Uqcrc2 protein (uqcrc2.L), Xenopus laevis [Q6DE33]

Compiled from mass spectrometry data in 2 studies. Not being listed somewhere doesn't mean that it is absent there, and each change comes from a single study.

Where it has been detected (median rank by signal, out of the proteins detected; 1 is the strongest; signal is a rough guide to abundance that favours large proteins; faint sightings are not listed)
- D11 blastomere [rank 260 of 430 (1 study)]
- animal cap blastomeres [rank 360 of 740 (1 study)]

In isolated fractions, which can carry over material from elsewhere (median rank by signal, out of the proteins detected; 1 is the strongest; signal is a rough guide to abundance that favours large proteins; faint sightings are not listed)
- D11 blastomere, aspirated subcellular portion [rank 350 of 1200 (1 study)]